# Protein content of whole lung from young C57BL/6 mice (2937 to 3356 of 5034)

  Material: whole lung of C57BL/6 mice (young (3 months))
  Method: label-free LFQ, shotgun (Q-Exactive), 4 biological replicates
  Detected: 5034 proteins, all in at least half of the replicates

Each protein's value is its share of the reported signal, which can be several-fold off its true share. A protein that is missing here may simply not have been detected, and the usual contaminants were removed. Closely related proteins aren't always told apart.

Rank	Symbol	Amount (ppm)	Detected in
2937	Chmp5	11	4/4
2938	Cavin4	11	3/4
2939	Coq9	11	4/4
2940	Kdsr	11	4/4
2941	Loxl2	11	4/4
2942	Nfs1	11	4/4
2943	Lemd2	11	4/4
2944	Brox	11	4/4
2945	Selenoh	11	4/4
2946	Enpp4	11	4/4
2947	Ptges2	11	4/4
2948	Dnttip2	11	4/4
2949	Thoc3	11	4/4
2950	Agpat2	11	4/4
2951	S100a16	11	4/4
2952	Rpa1	11	4/4
2953	Arfgap1	11	4/4
2954	Mmaa	11	4/4
2955	Gclm	11	4/4
2956	Trappc4	11	4/4
2957	Pgp	11	4/4
2958	Phf11	11	4/4
2959	Gabarapl2	11	4/4
2960	Gns	11	4/4
2961	Msrb3	11	4/4
2962	Map3k20	11	4/4
2963	Gap43	11	4/4
2964	Ptpn13	11	4/4
2965	Ufd1	11	4/4
2966	Pak4	11	4/4
2967	Caskin2	11	4/4
2968	Arid2	11	4/4
2969	Gak	11	4/4
2970	Chrdl1	11	4/4
2971	Adss2	11	4/4
2972	Rsrc1	11	4/4
2973	Mcee	11	4/4
2974	Mdp1	11	4/4
2975	Dnajb1	11	4/4
2976	Tomm34	11	4/4
2977	Ube2v2	11	4/4
2978	Sbf2	10	4/4
2979	Eif6	10	4/4
2980	Map2k2	10	4/4
2981	Dimt1	10	4/4
2982	Ralgapa1	10	3/4
2983	Dlg3	10	4/4
2984	Dzank1	10	4/4
2985	Micos10	10	4/4
2986	Fmod	10	4/4
2987	Acss2	10	4/4
2988	Mtnd5	10	4/4
2989	Ap1m2	10	4/4
2990	Gng7	10	4/4
2991	Myg1	10	4/4
2992	Gm12250	10	4/4
2993	Exosc5	10	4/4
2994	Nr3c1	10	4/4
2995	Mia3	10	4/4
2996	Oxr1	10	4/4
2997	Ehbp1	10	4/4
2998	Tbc1d10b	10	4/4
2999	Pik3r1	10	4/4
3000	Crispld2	10	4/4
3001	Pogz	10	4/4
3002	Steap3	10	4/4
3003	Mpc1	10	4/4
3004	Apobec2	10	4/4
3005	Mtfr1l	10	4/4
3006	Rbbp5	10	4/4
3007	Eogt	10	4/4
3008	Sptlc1	10	4/4
3009	Tnfsf13	10	4/4
3010	Grap	10	4/4
3011	Xpnpep1	10	4/4
3012	Galk1	10	4/4
3013	Nkx2-1	10	4/4
3014	Emc7	10	4/4
3015	Vti1b	10	4/4
3016	Inpp5d	10	4/4
3017	Lyar	10	4/4
3018	Ythdf3	10	4/4
3019	Ubl3	10	4/4
3020	Ripor1	10	4/4
3021	Chmp6	9.9	4/4
3022	Naa10	9.9	4/4
3023	Noc3l	9.9	4/4
3024	Glrx5	9.9	4/4
3025	Cul4b	9.9	4/4
3026	Rbm5	9.9	4/4
3027	Lsm5	9.9	4/4
3028	Acyp1	9.9	4/4
3029	Vangl1	9.9	4/4
3030	Scyl2	9.9	4/4
3031	Pex14	9.9	4/4
3032	Slc1a5	9.9	4/4
3033	Acp6	9.9	4/4
3034	Clasp1	9.9	4/4
3035	Vamp5	9.9	4/4
3036	Max	9.9	4/4
3037	Dhx29	9.9	4/4
3038	Ddx47	9.9	4/4
3039	Ralbp1	9.9	4/4
3040	Casp8	9.9	4/4
3041	Champ1	9.9	4/4
3042	Oxsm	9.9	4/4
3043	Mbl1	9.9	4/4
3044	Mindy1	9.8	4/4
3045	Wnt3a	9.8	4/4
3046	Ubp1	9.8	4/4
3047	Mia2	9.8	4/4
3048	Timm13	9.8	4/4
3049	Nudt5	9.8	4/4
3050	Scamp3	9.8	4/4
3051	Cdc16	9.8	4/4
3052	Apoh	9.8	4/4
3053	Polr2d	9.8	4/4
3054	Ckmt1	9.8	4/4
3055	Fetub	9.8	4/4
3056	Itih5	9.7	4/4
3057	Filip1l	9.7	4/4
3058	Utp15	9.7	4/4
3059	Lclat1	9.7	4/4
3060	Tma7	9.7	4/4
3061	Coro2a	9.6	4/4
3062	Dync2h1	9.6	4/4
3063	Mpeg1	9.6	4/4
3064	Tbx2	9.6	4/4
3065	Mtmr2	9.6	4/4
3066	Dennd4c	9.6	4/4
3067	Gss	9.6	4/4
3068	Anxa8	9.6	4/4
3069	Rnmt	9.6	4/4
3070	Dhtkd1	9.6	4/4
3071	Gnpda2	9.6	4/4
3072	Fxr2	9.6	4/4
3073	Taf10	9.6	4/4
3074	Plpp3	9.6	3/4
3075	Spin1	9.5	4/4
3076	Emb	9.5	4/4
3077	Arl15	9.5	4/4
3078	Rfk	9.5	4/4
3079	Fam114a1	9.5	4/4
3080	Irf3	9.4	4/4
3081	Serpina1a	9.4	4/4
3082	Chad	9.4	4/4
3083	Ifi211	9.4	4/4
3084	Pmpcb	9.4	4/4
3085	Vac14	9.3	4/4
3086	Arid1b	9.3	4/4
3087	Ppp1r8	9.3	4/4
3088	Fabp1	9.3	4/4
3089	Cttnbp2nl	9.3	4/4
3090	Wasl	9.3	4/4
3091	Abca5	9.3	4/4
3092	Ppil4	9.3	4/4
3093	Rarres2	9.2	4/4
3094	Cars1	9.2	4/4
3095	Larp7	9.2	4/4
3096	Grcc10	9.2	4/4
3097	Nt5c3a	9.2	4/4
3098	Klhl41	9.2	3/4
3099	Tmem214	9.2	4/4
3100	Fam107b	9.2	4/4
3101	Pes1	9.2	4/4
3102	Itpkb	9.2	4/4
3103	Coasy	9.2	4/4
3104	Nme7	9.2	4/4
3105	Tspan9	9.1	4/4
3106	Tial1	9.1	4/4
3107	Lsm14a	9.1	4/4
3108	Ndrg1	9.1	4/4
3109	Abr	9.1	4/4
3110	Agpat4	9.1	4/4
3111	Tubg1/Tubg2	9.1	4/4
3112	Alg5	9.1	4/4
3113	Ints14	9.1	4/4
3114	Cul4a	9.1	4/4
3115	Cggbp1	9.1	4/4
3116	Gabarapl1	9	4/4
3117	Men1	9	4/4
3118	Arl8b	9	4/4
3119	Ddx39a	9	4/4
3120	Adprs	9	4/4
3121	Yme1l1	9	4/4
3122	Nsd3	9	4/4
3123	Upf2	9	4/4
3124	Heatr1	9	4/4
3125	Gfm1	9	4/4
3126	Plcg2	9	4/4
3127	Rnf2	9	4/4
3128	Phgdh	8.9	4/4
3129	Rdh11	8.9	4/4
3130	Utp14a	8.9	4/4
3131	Cul2	8.9	4/4
3132	Plod1	8.9	3/4
3133	Rbpms	8.9	4/4
3134	Cds2	8.9	4/4
3135	Vps36	8.8	4/4
3136	Elmo2	8.8	4/4
3137	Nek7	8.8	4/4
3138	Mtmr12	8.8	4/4
3139	Mtmr1	8.8	4/4
3140	Rasgrf2	8.8	4/4
3141	Stxbp6	8.8	4/4
3142	Drap1	8.8	4/4
3143	Q6PIU9	8.7	4/4
3144	Keap1	8.7	4/4
3145	Gm12695	8.7	4/4
3146	Pkn1	8.7	4/4
3147	Ubl4a	8.7	4/4
3148	Tcap	8.7	3/4
3149	Rida	8.7	4/4
3150	Oplah	8.7	4/4
3151	Cdk5	8.7	4/4
3152	Fam210a	8.7	4/4
3153	Gpt	8.7	4/4
3154	Uba7	8.7	4/4
3155	Lrrc1	8.7	4/4
3156	Slc27a1	8.7	4/4
3157	Ngly1	8.7	4/4
3158	Pdk1	8.6	4/4
3159	Gdpd1	8.6	4/4
3160	Pcolce2	8.6	4/4
3161	Cops7a	8.6	4/4
3162	Psmd10	8.6	4/4
3163	Pfdn4	8.6	4/4
3164	Arfgef2	8.6	4/4
3165	RtcA	8.6	4/4
3166	Ndc1	8.6	4/4
3167	Ctsg	8.6	4/4
3168	Sh3kbp1	8.6	4/4
3169	Pnpla6	8.6	4/4
3170	Cpsf4	8.6	4/4
3171	Ddrgk1	8.6	4/4
3172	Ppp6r1	8.6	4/4
3173	Wdfy1	8.6	4/4
3174	Cdk11b	8.5	4/4
3175	Rsph9	8.5	4/4
3176	Radil	8.5	4/4
3177	Hspb7	8.5	3/4
3178	Dapk3	8.5	4/4
3179	Zc3h14	8.5	4/4
3180	Mapkapk2	8.5	4/4
3181	Exosc7	8.5	4/4
3182	Adamtsl5	8.5	4/4
3183	Tek	8.5	4/4
3184	Nagk	8.5	4/4
3185	Rpl3l	8.5	4/4
3186	Fgf1	8.5	4/4
3187	Rpe	8.4	4/4
3188	Ube2h	8.4	4/4
3189	Cep78	8.4	4/4
3190	Usp15	8.4	4/4
3191	Capn8	8.4	4/4
3192	Rpgrip1l	8.4	4/4
3193	Ppfibp2	8.4	4/4
3194	Fam98a	8.4	4/4
3195	Ces1f	8.4	4/4
3196	Osbpl6	8.4	4/4
3197	Rbm28	8.4	4/4
3198	Bms1	8.4	4/4
3199	Ift122	8.4	4/4
3200	Uchl5	8.3	4/4
3201	Gle1	8.3	4/4
3202	Frmd4a	8.3	4/4
3203	Stub1	8.3	4/4
3204	Slc9a1	8.3	4/4
3205	Cyfip2	8.3	4/4
3206	Ipo7	8.3	4/4
3207	Ubxn1	8.3	4/4
3208	Nln	8.3	4/4
3209	Tmcc3	8.3	4/4
3210	Stk26	8.3	4/4
3211	Lrrk2	8.3	4/4
3212	Igh	8.3	4/4
3213	Slfn5	8.2	4/4
3214	Usp4	8.2	4/4
3215	Casp6	8.2	4/4
3216	Ccdc127	8.2	4/4
3217	Agpat3	8.2	4/4
3218	Ada	8.2	4/4
3219	Rab3d	8.2	4/4
3220	Fblim1	8.2	4/4
3221	Tomm20	8.2	4/4
3222	Sfswap	8.2	4/4
3223	Mmp2	8.2	4/4
3224	Rbx1	8.2	4/4
3225	Ostc	8.2	4/4
3226	Inip	8.2	4/4
3227	Trappc5	8.2	4/4
3228	Rufy1	8.1	4/4
3229	Pof1b	8.1	4/4
3230	Nptn	8.1	4/4
3231	Rhot2	8.1	4/4
3232	Cops8	8.1	4/4
3233	Agl	8.1	4/4
3234	Ctnnal1	8.1	4/4
3235	Acvrl1	8.1	4/4
3236	Pfn2	8.1	4/4
3237	Marcksl1	8	4/4
3238	Thyn1	8	4/4
3239	Bmper	8	4/4
3240	Slc39a4	8	4/4
3241	Pde3a	8	4/4
3242	Dtnb	8	4/4
3243	Krr1	8	4/4
3244	Pafah1b3	8	4/4
3245	Arvcf	8	4/4
3246	Kpna6	8	3/4
3247	IntS13	8	4/4
3248	Sec24d	8	4/4
3249	Lrba	8	4/4
3250	Nvl	8	4/4
3251	Timm8b	8	4/4
3252	Gusb	7.9	4/4
3253	Acyp2	7.9	4/4
3254	Lrrc47	7.9	4/4
3255	Umps	7.9	4/4
3256	Apoc1	7.9	3/4
3257	Ddx41	7.9	4/4
3258	Appl2	7.9	4/4
3259	Osbpl9	7.9	4/4
3260	Pkn2	7.9	4/4
3261	Man2b1	7.9	4/4
3262	Nqo1	7.8	4/4
3263	Trim12c	7.8	3/4
3264	Pde6d	7.8	2/4
3265	Rimoc1	7.8	4/4
3266	Nek9	7.8	4/4
3267	Hmbs	7.8	4/4
3268	Rps29	7.8	4/4
3269	Elp1	7.8	4/4
3270	Ncbp3	7.8	4/4
3271	Dipk2a	7.8	4/4
3272	Cep83	7.8	4/4
3273	Rcor1	7.8	4/4
3274	Orm1	7.8	4/4
3275	Spats2	7.8	4/4
3276	Dpysl5	7.7	4/4
3277	Ahcyl1	7.7	4/4
3278	Abcf2	7.7	4/4
3279	Exoc6b	7.7	4/4
3280	Mgl2	7.7	4/4
3281	Pgrmc2	7.7	4/4
3282	Exosc2	7.7	4/4
3283	Trpv2	7.7	4/4
3284	Synj2bp	7.7	4/4
3285	Rbbp6	7.7	4/4
3286	Ptpn14	7.7	4/4
3287	Spata6l	7.6	4/4
3288	Asrgl1	7.6	4/4
3289	Eif4g3	7.6	4/4
3290	Camk1	7.6	4/4
3291	Agap1	7.6	4/4
3292	Mcur1	7.6	4/4
3293	Eefsec	7.6	4/4
3294	Akr1e2	7.6	4/4
3295	Cbl	7.6	4/4
3296	Ppme1	7.6	4/4
3297	Lamp3	7.6	4/4
3298	Ctps1	7.6	4/4
3299	Pdlim3	7.6	4/4
3300	Afm	7.6	4/4
3301	Gmds	7.6	4/4
3302	Prrc1	7.5	4/4
3303	Arfgap2	7.5	4/4
3304	Mat2b	7.5	4/4
3305	Ephb3	7.5	4/4
3306	Hectd4	7.5	4/4
3307	Cd99	7.5	4/4
3308	Unc13d	7.5	4/4
3309	Aebp1	7.5	4/4
3310	Cpt1b	7.5	4/4
3311	Mphosph8	7.5	4/4
3312	Kdm2a	7.5	4/4
3313	Tbc1d9b	7.5	4/4
3314	Tor1b	7.4	4/4
3315	Ints6	7.4	4/4
3316	Prr14	7.4	4/4
3317	Hmgcs2	7.4	4/4
3318	Vps28	7.4	4/4
3319	Nlrx1	7.4	4/4
3320	Ccdc57	7.4	4/4
3321	Mthfd1l	7.4	4/4
3322	Strn4	7.3	4/4
3323	Frg1	7.3	4/4
3324	Inpp5k	7.3	4/4
3325	Thnsl2	7.3	4/4
3326	Rpl36	7.3	4/4
3327	Utp20	7.3	4/4
3328	Sh3glb2	7.3	4/4
3329	Mocs1	7.3	4/4
3330	Ube2k	7.3	4/4
3331	Raver1	7.3	4/4
3332	Hmgn3	7.3	4/4
3333	Zeb2	7.2	4/4
3334	Golph3	7.2	4/4
3335	Rabgap1l	7.2	4/4
3336	Fxn	7.2	3/4
3337	Mcm3ap	7.2	4/4
3338	Tax1bp1	7.2	4/4
3339	Alg2	7.2	4/4
3340	Mafk	7.2	4/4
3341	Galk2	7.1	4/4
3342	Gp1ba	7.1	4/4
3343	Parp9	7.1	4/4
3344	Ctnna3	7.1	4/4
3345	Msln	7.1	4/4
3346	Pcmtd1	7.1	4/4
3347	Golim4	7.1	4/4
3348	Eif2b2	7.1	4/4
3349	Metap1	7.1	4/4
3350	Gphn	7.1	4/4
3351	Ms4a4d	7.1	4/4
3352	Cnpy3	7.1	4/4
3353	Shmt1	7.1	4/4
3354	Prss34	7.1	4/4
3355	H2-Q7/H2-Q9	7.1	4/4
3356	Znf592	7.1	4/4